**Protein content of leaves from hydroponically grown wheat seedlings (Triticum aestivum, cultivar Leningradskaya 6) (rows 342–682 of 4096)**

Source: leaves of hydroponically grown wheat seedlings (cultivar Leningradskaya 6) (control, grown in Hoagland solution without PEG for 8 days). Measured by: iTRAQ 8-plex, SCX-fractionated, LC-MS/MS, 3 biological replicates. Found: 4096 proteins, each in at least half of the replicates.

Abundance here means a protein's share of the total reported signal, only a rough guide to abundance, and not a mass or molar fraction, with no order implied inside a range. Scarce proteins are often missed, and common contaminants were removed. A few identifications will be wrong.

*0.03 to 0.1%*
{"id": "A0A3B5XTU1", "name": "Subtilisin-chymotrypsin inhibitor-2A"}
{"id": "A0A3B5XVD9", "name": "Dehydroascorbate reductase"}
{"id": "A0A3B5Y350", "name": "Inhibitor I9 domain-containing protein"}
{"id": "A0A3B5YWL1", "name": "Uncharacterized protein"}
{"id": "A0A3B5ZUE2", "name": "LrgB-like protein"}
{"id": "A0A3B5ZUP0", "name": "Chloroplast inner envelope protein"}
{"id": "A0A3B5ZZE4", "name": "Chlorophyll a-b binding protein chloroplastic"}
{"id": "A0A3B6A0F0", "name": "Chlorophyll a-b binding protein chloroplastic"}
{"id": "A0A3B6C3X9", "name": "V-type proton ATPase subunit H"}
{"id": "A0A3B6C558", "name": "H(+)-transporting two-sector ATPase"}
{"id": "A0A3B6C579", "name": "Thioredoxin domain-containing protein"}
{"id": "A0A3B6CDI0", "name": "Non-specific lipid-transfer protein"}
{"id": "A0A3B6D742", "name": "Ricin B lectin domain-containing protein"}
{"id": "A0A3B6D9I1", "name": "Subtilisin-chymotrypsin inhibitor-2A"}
{"id": "A0A3B6DB70", "name": "Translation elongation factor EF1B beta/delta subunit guanine nucleotide exchange domain-containing protein"}
{"id": "A0A3B6EG32", "name": "Ubiquitin carboxyl-terminal hydrolase"}
{"id": "A0A3B6ELC9", "name": "TRASH domain-containing protein"}
{"id": "A0A3B6GLJ5", "name": "Uncharacterized protein"}
{"id": "A0A3B6GU50", "name": "Uncharacterized protein"}
{"id": "A0A3B6HQ62", "name": "40S ribosomal protein SA"}
{"id": "A0A3B6I3M3", "name": "Acid phosphatase"}
{"id": "A0A3B6IN84", "name": "Proteasome subunit beta"}
{"id": "A0A3B6INL0", "name": "CBS domain-containing protein"}
{"id": "A0A3B6IX48", "name": "DEAD-box ATP-dependent RNA helicase 38"}
{"id": "A0A3B6JFL3", "name": "PCI domain-containing protein"}
{"id": "A0A3B6JJU4", "name": "Ribosomal protein L6 alpha-beta domain-containing protein"}
{"id": "A0A3B6KGG9", "name": "Glutaredoxin domain-containing protein"}
{"id": "A0A3B6KHN0", "name": "Peptidase M1 leukotriene A4 hydrolase/aminopeptidase C-terminal domain-containing protein"}
{"id": "A0A3B6KHN3", "name": "Aminotransferase class V domain-containing protein"}
{"id": "A0A3B6KRR4", "name": "60S ribosomal protein L4 C-terminal domain-containing protein"}
{"id": "A0A3B6MNJ3", "name": "diaminopimelate epimerase"}
{"id": "A0A3B6MV93", "name": "Twin-arginine translocation signal domain-containing protein"}
{"id": "A0A3B6MZF9", "name": "Peptidase M1 leukotriene A4 hydrolase/aminopeptidase C-terminal domain-containing protein"}
{"id": "A0A3B6NIB0", "name": "Ferredoxin-thioredoxin reductase catalytic chain chloroplastic"}
{"id": "A0A3B6PEE5", "name": "peptidylprolyl isomerase"}
{"id": "A0A3B6QKH3", "name": "Acetolactate synthase"}
{"id": "A0A3B6QKL3", "name": "RRM domain-containing protein"}
{"id": "A0A3B6QNW6", "name": "RRM domain-containing protein"}
{"id": "A0A3B6RIB4", "name": "GDSL esterase/lipase"}
{"id": "A0A3B6SJ51", "name": "ATPase inhibitor"}
{"id": "A0A3B6SQD4", "name": "Translation machinery associated TMA7"}
{"id": "A0A3B6TR65", "name": "STI1/HOP DP domain-containing protein"}
{"id": "A0A3B6UA80", "name": "Non-specific lipid-transfer protein"}
{"id": "A0A3B6UAW0", "name": "Clathrin light chain"}
{"id": "APT1", "name": "Adenine phosphoribosyltransferase 1"}
{"id": "B2BA42", "name": "V-type proton ATPase subunit"}
{"id": "CAMPLR22A2D_LOCUS100", "name": "Pyruvate dehydrogenase E1 component subunit alpha"}
{"id": "CAMPLR22A2D_LOCUS1173", "name": "Genome assembly chromosome: II"}
{"id": "CAMPLR22A2D_LOCUS1579", "name": "40S ribosomal protein SA"}
{"id": "CAMPLR22A2D_LOCUS1713", "name": "Eukaryotic translation initiation factor 5A"}
{"id": "CAMPLR22A2D_LOCUS2195", "name": "Genome assembly chromosome: II"}
{"id": "CAMPLR22A2D_LOCUS2370", "name": "Genome assembly chromosome: II"}
{"id": "CAMPLR22A2D_LOCUS2419", "name": "Genome assembly chromosome: II"}
{"id": "CAMPLR22A2D_LOCUS2599", "name": "Genome assembly chromosome: II"}
{"id": "CAMPLR22A2D_LOCUS2870", "name": "Cytochrome b-c1 complex subunit Rieske mitochondrial"}
{"id": "CAMPLR22A2D_LOCUS2926", "name": "Genome assembly chromosome: II"}
{"id": "CAMPLR22A2D_LOCUS339", "name": "dihydrolipoyllysine-residue succinyltransferase"}
{"id": "CAMPLR22A2D_LOCUS3716", "name": "Genome assembly chromosome: II"}
{"id": "CAMPLR22A2D_LOCUS4438", "name": "Genome assembly chromosome: II"}
{"id": "CAMPLR22A2D_LOCUS542", "name": "40S ribosomal protein S6"}
{"id": "CAT1", "name": "Catalase-1"}
{"id": "FBA6", "name": "Fructose-bisphosphate aldolase"}
{"id": "GLU1A", "name": "4-hydroxy-7-methoxy-3-oxo-3,4-dihydro-2H-1,4-benzoxazin-2-yl glucoside beta-D-glucosidase 1a, chloroplastic"}
{"id": "LOC100415845", "name": "Acireductone dioxygenase"}
{"id": "LOC100873095", "name": "SCP domain-containing protein"}
{"id": "LOC101669844", "name": "Tr-type G domain-containing protein"}
{"id": "LOC123038322", "name": "PDZ domain-containing protein"}
{"id": "LOC123043111", "name": "CBS domain-containing protein"}
{"id": "LOC123043248", "name": "Uncharacterized protein"}
{"id": "LOC123043444", "name": "TPM domain-containing protein"}
{"id": "LOC123043822", "name": "4-alpha-glucanotransferase"}
{"id": "LOC123044241", "name": "Stress-response A/B barrel domain-containing protein"}
{"id": "LOC123044656", "name": "60S ribosomal protein L44"}
{"id": "LOC123045271", "name": "3-oxoacyl-[acyl-carrier-protein] reductase"}
{"id": "LOC123045379", "name": "Histidinol dehydrogenase chloroplastic"}
{"id": "LOC123045479", "name": "GrpE protein homolog"}
{"id": "LOC123045662", "name": "PDZ domain-containing protein"}
{"id": "LOC123045680", "name": "14-3-3 protein"}
{"id": "LOC123045713", "name": "indole-3-glycerol-phosphate synthase"}
{"id": "LOC123045886", "name": "Haloacid dehalogenase-like hydrolase domain-containing protein"}
{"id": "LOC123046055", "name": "Armadillo-like repeats domain-containing protein"}
{"id": "LOC123046551", "name": "Plant heme peroxidase family profile domain-containing protein"}
{"id": "LOC123047197", "name": "Lipoxygenase"}
{"id": "LOC123047305", "name": "Calreticulin"}
{"id": "LOC123047424", "name": "NADPH-protochlorophyllide oxidoreductase"}
{"id": "LOC123050860", "name": "NADH dehydrogenase [ubiquinone] 1 alpha subcomplex subunit 12"}
{"id": "LOC123052538", "name": "Protein LHCP TRANSLOCATION DEFECT"}
{"id": "LOC123053042", "name": "ribose-5-phosphate isomerase"}
{"id": "LOC123054658", "name": "RRM domain-containing protein"}
{"id": "LOC123058690", "name": "uracil phosphoribosyltransferase"}
{"id": "LOC123060685", "name": "DJ-1/PfpI domain-containing protein"}
{"id": "LOC123061092", "name": "ATP-dependent Clp protease proteolytic subunit"}
{"id": "LOC123061505", "name": "N-acetyltransferase domain-containing protein"}
{"id": "LOC123061720", "name": "60S ribosomal protein L18a"}
{"id": "LOC123061864", "name": "glutamate synthase (NADH)"}
{"id": "LOC123063062", "name": "Methanethiol oxidase"}
{"id": "LOC123063065", "name": "RRM domain-containing protein"}
{"id": "LOC123063435", "name": "Glucan endo-1 3-beta-D-glucosidase"}
{"id": "LOC123063556", "name": "Ubiquitin-fold modifier 1"}
{"id": "LOC123068863", "name": "Amine oxidase domain-containing protein"}
{"id": "LOC123069440", "name": "Sugar phosphate transporter domain-containing protein"}
{"id": "LOC123071017", "name": "UspA domain-containing protein"}
{"id": "LOC123071288", "name": "SUF system FeS cluster assembly SufBD N-terminal domain-containing protein"}
{"id": "LOC123072039", "name": "Rhodanese domain-containing protein"}
{"id": "LOC123072192", "name": "glutathione transferase"}
{"id": "LOC123072592", "name": "SRP54-type proteins GTP-binding domain-containing protein"}
{"id": "LOC123077106", "name": "threonine--tRNA ligase"}
{"id": "LOC123077759", "name": "Heme-binding protein 2"}
{"id": "LOC123077887", "name": "Salt stress root protein RS1"}
{"id": "LOC123078559", "name": "RRM domain-containing protein"}
{"id": "LOC123078839", "name": "Histone-binding protein RBBP4 N-terminal domain-containing protein"}
{"id": "LOC123079656", "name": "40S ribosomal protein S23"}
{"id": "LOC123079778", "name": "Sedoheptulose-1 7-bisphosphatase chloroplastic"}
{"id": "LOC123079832", "name": "Ribosomal protein"}
{"id": "LOC123080074", "name": "WPP domain-containing protein"}
{"id": "LOC123080287", "name": "AB hydrolase-1 domain-containing protein"}
{"id": "LOC123080685", "name": "Pyrroline-5-carboxylate reductase"}
{"id": "LOC123080887", "name": "60S ribosomal protein L38"}
{"id": "LOC123084736", "name": "CN hydrolase domain-containing protein"}
{"id": "LOC123085154", "name": "superoxide dismutase"}
{"id": "LOC123085442", "name": "Oxysterol-binding protein"}
{"id": "LOC123085666", "name": "Peptidase S9 prolyl oligopeptidase catalytic domain-containing protein"}
{"id": "LOC123086338", "name": "Clathrin heavy chain"}
{"id": "LOC123086497", "name": "SRP54-type proteins GTP-binding domain-containing protein"}
{"id": "LOC123086664", "name": "Dirigent protein"}
{"id": "LOC123086941", "name": "CBS domain-containing protein"}
{"id": "LOC123087100", "name": "phosphoglucomutase (alpha-D-glucose-1 6-bisphosphate-dependent)"}
{"id": "LOC123087222", "name": "DUF538 domain-containing protein"}
{"id": "LOC123088030", "name": "Single-stranded DNA-binding protein WHY1 chloroplastic"}
{"id": "LOC123088177", "name": "Succinate dehydrogenase subunit 5 mitochondrial"}
{"id": "LOC123088226", "name": "Uncharacterized protein"}
{"id": "LOC123090514", "name": "F1F0-ATPase inhibitor protein"}
{"id": "LOC123091124", "name": "Subtilisin-like protease"}
{"id": "LOC123091750", "name": "Ribulose bisphosphate carboxylase/oxygenase activase chloroplastic"}
{"id": "LOC123092094", "name": "Acyl carrier protein"}
{"id": "LOC123092521", "name": "GST N-terminal domain-containing protein"}
{"id": "LOC123092657", "name": "Maternal effect embryo arrest 59"}
{"id": "LOC123092727", "name": "Chorismate synthase"}
{"id": "LOC123092794", "name": "VWFA domain-containing protein"}
{"id": "LOC123092881", "name": "Maf-like protein"}
{"id": "LOC123093639", "name": "ATP phosphoribosyltransferase"}
{"id": "LOC123093930", "name": "Enoyl reductase (ER) domain-containing protein"}
{"id": "LOC123093940", "name": "Coatomer subunit alpha"}
{"id": "LOC123094128", "name": "PsbP C-terminal domain-containing protein"}
{"id": "LOC123095571", "name": "PsbP C-terminal domain-containing protein"}
{"id": "LOC123095587", "name": "Ribosomal protein"}
{"id": "LOC123097291", "name": "14-3-3 domain-containing protein"}
{"id": "LOC123097873", "name": "ATP synthase subunit b' chloroplastic"}
{"id": "LOC123098306", "name": "methionine--tRNA ligase"}
{"id": "LOC123098396", "name": "Ribosomal protein S10 domain-containing protein"}
{"id": "LOC123101902", "name": "Metallo-beta-lactamase domain-containing protein"}
{"id": "LOC123102061", "name": "CN hydrolase domain-containing protein"}
{"id": "LOC123102579", "name": "GTP-binding protein SAR1A"}
{"id": "LOC123102963", "name": "Actin"}
{"id": "LOC123103357", "name": "Protein phosphatase 2A structural subunit"}
{"id": "LOC123104313", "name": "NTF2 domain-containing protein"}
{"id": "LOC123104319", "name": "60S ribosomal protein L7a"}
{"id": "LOC123104574", "name": "Triosephosphate isomerase chloroplastic"}
{"id": "LOC123105106", "name": "aspartate-semialdehyde dehydrogenase"}
{"id": "LOC123105156", "name": "30S ribosomal protein S9 chloroplastic"}
{"id": "LOC123105254", "name": "Inosine-5'-monophosphate dehydrogenase"}
{"id": "LOC123105786", "name": "Glyceraldehyde-3-phosphate dehydrogenase"}
{"id": "LOC123105863", "name": "Aconitate hydratase"}
{"id": "LOC123110828", "name": "Acyl carrier protein"}
{"id": "LOC123110854", "name": "phosphoglucomutase (alpha-D-glucose-1 6-bisphosphate-dependent)"}
{"id": "LOC123110886", "name": "DM2 domain-containing protein"}
{"id": "LOC123112174", "name": "Aminotransferase class I/classII domain-containing protein"}
{"id": "LOC123112367", "name": "Eukaryotic translation initiation factor 3 subunit E"}
{"id": "LOC123112729", "name": "Twin-arginine translocation signal domain-containing protein"}
{"id": "LOC123113304", "name": "Photosystem II D1 processing protein PSB27-H2 chloroplastic"}
{"id": "LOC123114066", "name": "Uncharacterized protein"}
{"id": "LOC123114099", "name": "Fumarylacetoacetase-like C-terminal domain-containing protein"}
{"id": "LOC123114121", "name": "Tr-type G domain-containing protein"}
{"id": "LOC123114253", "name": "Prohibitin"}
{"id": "LOC123119011", "name": "Carotenoid cleavage dioxygenase 1"}
{"id": "LOC123120817", "name": "RRM domain-containing protein"}
{"id": "LOC123122060", "name": "Proteasome subunit beta"}
{"id": "LOC123122392", "name": "3-dehydroquinate synthase domain-containing protein"}
{"id": "LOC123122527", "name": "Chlorophyll a-b binding protein chloroplastic"}
{"id": "LOC123123040", "name": "Uncharacterized protein"}
{"id": "LOC123123360", "name": "DUF642 domain-containing protein"}
{"id": "LOC123123841", "name": "Elongation factor Tu"}
{"id": "LOC123124674", "name": "Rhodanese domain-containing protein"}
{"id": "LOC123126234", "name": "Glycerol-3-phosphate acyltransferase chloroplastic"}
{"id": "LOC123127185", "name": "Glutaredoxin-dependent peroxiredoxin"}
{"id": "LOC123127623", "name": "Glyceraldehyde-3-phosphate dehydrogenase"}
{"id": "LOC123127798", "name": "GrpE protein homolog"}
{"id": "LOC123127883", "name": "Uncharacterized protein"}
{"id": "LOC123128206", "name": "ADP/ATP translocase"}
{"id": "LOC123128288", "name": "Cyanobacterial aminoacyl-tRNA synthetase CAAD domain-containing protein"}
{"id": "LOC123128498", "name": "Thioredoxin domain-containing protein"}
{"id": "LOC123128512", "name": "Peroxidase"}
{"id": "LOC123128556", "name": "inorganic diphosphatase"}
{"id": "LOC123128587", "name": "SCP2 domain-containing protein"}
{"id": "LOC123128998", "name": "3-ketoacyl-CoA thiolase"}
{"id": "LOC123129049", "name": "T-complex protein 1 subunit zeta"}
{"id": "LOC123132023", "name": "Eukaryotic translation initiation factor 3 subunit F"}
{"id": "LOC123132233", "name": "26S proteasome non-ATPase regulatory subunit 2 homolog"}
{"id": "LOC123132361", "name": "Enoyl reductase (ER) domain-containing protein"}
{"id": "LOC123132495", "name": "5'-deoxynucleotidase"}
{"id": "LOC123132536", "name": "Fiber protein Fb15"}
{"id": "LOC123134517", "name": "peptidylprolyl isomerase"}
{"id": "LOC123135816", "name": "ribose-5-phosphate isomerase"}
{"id": "LOC123135873", "name": "NAD(P)-binding domain-containing protein"}
{"id": "LOC123136413", "name": "Enoyl reductase (ER) domain-containing protein"}
{"id": "LOC123136443", "name": "Peroxidase"}
{"id": "LOC123136690", "name": "DNA damage-inducible protein 1"}
{"id": "LOC123136814", "name": "30S ribosomal protein S21 chloroplastic"}
{"id": "LOC123137826", "name": "Peptidase M20 dimerisation domain-containing protein"}
{"id": "LOC123138184", "name": "Annexin"}
{"id": "LOC123139069", "name": "Translation initiation factor IF-3"}
{"id": "LOC123140153", "name": "DUF760 domain-containing protein"}
{"id": "LOC123142939", "name": "Ferredoxin--NADP reductase chloroplastic"}
{"id": "LOC123143036", "name": "Acetyltransferase component of pyruvate dehydrogenase complex"}
{"id": "LOC123143102", "name": "Ribosomal protein L37"}
{"id": "LOC123143135", "name": "J domain-containing protein"}
{"id": "LOC123143494", "name": "adenylate kinase"}
{"id": "LOC123145055", "name": "Geranylgeranyl pyrophosphate synthase"}
{"id": "LOC123145370", "name": "Peptidase S49 domain-containing protein"}
{"id": "LOC123145770", "name": "20 kDa chaperonin, chloroplastic"}
{"id": "LOC123145806", "name": "AAA+ ATPase domain-containing protein"}
{"id": "LOC123145881", "name": "Cytochrome b5 heme-binding domain-containing protein"}
{"id": "LOC123145997", "name": "Aldehyde dehydrogenase domain-containing protein"}
{"id": "LOC123146143", "name": "NAD-dependent epimerase/dehydratase domain-containing protein"}
{"id": "LOC123146945", "name": "RuBisCO large subunit-binding protein subunit beta chloroplastic"}
{"id": "LOC123147009", "name": "CBS domain-containing protein"}
{"id": "LOC123148043", "name": "Ferredoxin--NADP reductase chloroplastic"}
{"id": "LOC123148165", "name": "Heme oxygenase 1"}
{"id": "LOC123148856", "name": "HMA domain-containing protein"}
{"id": "LOC123149342", "name": "Glutaredoxin domain-containing protein"}
{"id": "LOC123149352", "name": "VWFA domain-containing protein"}
{"id": "LOC123150197", "name": "CS domain-containing protein"}
{"id": "LOC123151993", "name": "Pyruvate dehydrogenase E1 component subunit beta"}
{"id": "LOC123152387", "name": "RRM domain-containing protein"}
{"id": "LOC123152634", "name": "Chlorophyll a-b binding protein chloroplastic"}
{"id": "LOC123153003", "name": "GST N-terminal domain-containing protein"}
{"id": "LOC123153596", "name": "dihydroxy-acid dehydratase"}
{"id": "LOC123156072", "name": "Tr-type G domain-containing protein"}
{"id": "LOC123156079", "name": "Succinate dehydrogenase [ubiquinone] iron-sulfur subunit mitochondrial"}
{"id": "LOC123157495", "name": "Proteasome subunit alpha type"}
{"id": "LOC123159080", "name": "NADH dehydrogenase [ubiquinone] iron-sulfur protein 6 mitochondrial"}
{"id": "LOC123160303", "name": "Elongation factor 1-gamma 2"}
{"id": "LOC123161164", "name": "HIT domain-containing protein"}
{"id": "LOC123164486", "name": "T-complex protein 1 subunit delta"}
{"id": "LOC123164709", "name": "RNA-binding Ras-GAP SH3 binding protein"}
{"id": "LOC123165163", "name": "NADH:ubiquinone reductase (non-electrogenic)"}
{"id": "LOC123165497", "name": "transketolase"}
{"id": "LOC123165753", "name": "malate dehydrogenase (NADP(+))"}
{"id": "LOC123166279", "name": "ACB domain-containing protein"}
{"id": "LOC123166369", "name": "Post-illumination chlorophyll fluorescence increase"}
{"id": "LOC123168886", "name": "30S ribosomal protein S31 chloroplastic"}
{"id": "LOC123169574", "name": "Sucrose:fructan 6-fructosyltransferase"}
{"id": "LOC123169679", "name": "T-complex protein 1 subunit epsilon"}
{"id": "LOC123169792", "name": "Kinesin motor domain-containing protein"}
{"id": "LOC123170283", "name": "Cyanobacterial aminoacyl-tRNA synthetase CAAD domain-containing protein"}
{"id": "LOC123170534", "name": "FAD/NAD(P)-binding domain-containing protein"}
{"id": "LOC123176733", "name": "Acid phosphatase"}
{"id": "LOC123180572", "name": "Importin subunit alpha"}
{"id": "LOC123180621", "name": "arginine--tRNA ligase"}
{"id": "LOC123180727", "name": "VOC domain-containing protein"}
{"id": "LOC123180792", "name": "Uncharacterized protein"}
{"id": "LOC123180794", "name": "Thioredoxin domain-containing protein"}
{"id": "LOC123180863", "name": "Protein kinase domain-containing protein"}
{"id": "LOC123180988", "name": "Ribosomal protein L17"}
{"id": "LOC123181697", "name": "D-3-phosphoglycerate dehydrogenase"}
{"id": "LOC123181816", "name": "NAC-A/B domain-containing protein"}
{"id": "LOC123181940", "name": "Complex III subunit 9"}
{"id": "LOC123181981", "name": "At4g15545-like C-terminal domain-containing protein"}
{"id": "LOC123182372", "name": "Protein kinase domain-containing protein"}
{"id": "LOC123182518", "name": "NAD(P)H dehydrogenase (quinone)"}
{"id": "LOC123182554", "name": "Thioredoxin"}
{"id": "LOC123182800", "name": "Uncharacterized protein"}
{"id": "LOC123182890", "name": "Protein kinase domain-containing protein"}
{"id": "LOC123183008", "name": "Dynamin-related protein 5A"}
{"id": "LOC123183015", "name": "60S ribosomal protein L37a"}
{"id": "LOC123183122", "name": "60S ribosomal protein L18a"}
{"id": "LOC123183154", "name": "NAD-dependent epimerase/dehydratase domain-containing protein"}
{"id": "LOC123183831", "name": "50S ribosomal protein L28 chloroplastic"}
{"id": "LOC123187318", "name": "Elongation factor 1-alpha"}
{"id": "LOC123187508", "name": "Ribosomal protein L18e/L15P domain-containing protein"}
{"id": "LOC123187682", "name": "magnesium chelatase"}
{"id": "LOC123187757", "name": "Uncharacterized protein"}
{"id": "LOC123187816", "name": "Beta-hexosaminidase"}
{"id": "LOC123187860", "name": "30S ribosomal protein S4 chloroplastic"}
{"id": "LOC123187890", "name": "UMP-CMP kinase"}
{"id": "LOC123188087", "name": "DUF2470 domain-containing protein"}
{"id": "LOC123188771", "name": "NADP-dependent oxidoreductase domain-containing protein"}
{"id": "LOC123188946", "name": "tRNA-binding domain-containing protein"}
{"id": "LOC123189003", "name": "Uncharacterized protein"}
{"id": "LOC123189117", "name": "NAD(P)-binding domain-containing protein"}
{"id": "LOC123189226", "name": "GrpE protein homolog"}
{"id": "LOC123190566", "name": "NAD-dependent epimerase/dehydratase domain-containing protein"}
{"id": "LOC123190651", "name": "MPN domain-containing protein"}
{"id": "LOC123190851", "name": "Lipoxygenase"}
{"id": "LOC123190979", "name": "DJ-1/PfpI domain-containing protein"}
{"id": "LOC123191028", "name": "Thioredoxin domain-containing protein"}
{"id": "LOC542883", "name": "Thioredoxin"}
{"id": "LOC542991", "name": "Glutathione S-transferase"}
{"id": "LOC543001", "name": "glutathione transferase"}
{"id": "LOC543002", "name": "glutathione transferase"}
{"id": "LOC543402", "name": "Dehydrin"}
{"id": "LOC606336", "name": "Ribosomal protein L13a"}
{"id": "LOC606366", "name": "Glucan endo-1 3-beta-D-glucosidase"}
{"id": "LOC732707", "name": "Ribulose bisphosphate carboxylase/oxygenase activase chloroplastic"}
{"id": "LOC780657", "name": "Uncharacterized protein"}
{"id": "MBF1", "name": "Genome assembly chromosome: II"}
{"id": "ndhI", "name": "NAD(P)H-quinone oxidoreductase subunit I, chloroplastic"}
{"id": "P00068", "name": "Cytochrome c"}
{"id": "P08823", "name": "RuBisCO large subunit-binding protein subunit alpha, chloroplastic"}
{"id": "pdil5-1", "name": "Putative PDI-like protein"}
{"id": "pds", "name": "Phytoene dehydrogenase"}
{"id": "PFP-ALPHA", "name": "Pyrophosphate--fructose 6-phosphate 1-phosphotransferase subunit alpha"}
{"id": "PIP1", "name": "Aquaporin"}
{"id": "PMM", "name": "Phosphomannomutase"}
{"id": "PR-1.2", "name": "Pathogenesis related protein-1.2"}
{"id": "psbF", "name": "Cytochrome b559 subunit beta"}
{"id": "Q03389", "name": "Eukaryotic translation initiation factor isoform 4E-2"}
{"id": "rpl33", "name": "Large ribosomal subunit protein bL33c"}
{"id": "rps12-A", "name": "Small ribosomal subunit protein uS12cz/uS12cy"}
{"id": "STP", "name": "Salt tolerant protein"}
{"id": "TRAES_3BF026100090CFD_c1", "name": "50S ribosomal protein L31"}
{"id": "TRAES_3BF062500090CFD_c1", "name": "Single-stranded DNA binding protein Ssb-like OB fold domain-containing protein"}
{"id": "TRAES_3BF067200020CFD_c1", "name": "V-type proton ATPase subunit F"}
{"id": "TRAES_3BF085200020CFD_c1", "name": "DUF7148 domain-containing protein"}
{"id": "TRAES_3BF087500010CFD_c1", "name": "Cold induced protein"}
{"id": "TRAES_3BF091600090CFD_c1", "name": "Acyl-[acyl-carrier-protein] desaturase"}
{"id": "TRAES_3BF102700120CFD_c1", "name": "26s proteasome non-ATPase regulatory subunit"}
{"id": "TRAES_3BF167600010CFD_c1", "name": "Uncharacterized protein"}
{"id": "TRAES_3BF169900010CFD_c1", "name": "NAD(P)-binding domain-containing protein"}
{"id": "TRAES_3BF280100010CFD_c1", "name": "Uncharacterized protein"}
{"id": "WCI16", "name": "Cold induced 16"}
{"id": "wis1", "name": "Putative aldehyde dehydrogenase WIS1"}
{"id": "Wrab17", "name": "Group3 late embryogenesis abundant protein"}
{"id": "WSSI-2", "name": "Starch synthase 1, chloroplastic/amyloplastic"}

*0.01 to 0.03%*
{"symbol": "ANT-G1", "protein name": "ADP,ATP carrier protein 1, mitochondrial"}
{"symbol": "GATC", "protein name": "Glutamyl-tRNA(Gln) amidotransferase subunit C chloroplastic/mitochondrial"}
{"symbol": "IPP1-1", "protein name": "inorganic diphosphatase"}
{"symbol": "LOC123092508", "protein name": "50S ribosomal protein L10 chloroplastic"}
{"symbol": "LOC123092576", "protein name": "NAD(P)-binding domain-containing protein"}
{"symbol": "LOC123144062", "protein name": "Uncharacterized protein"}
{"symbol": "LOC123185737", "protein name": "Actin"}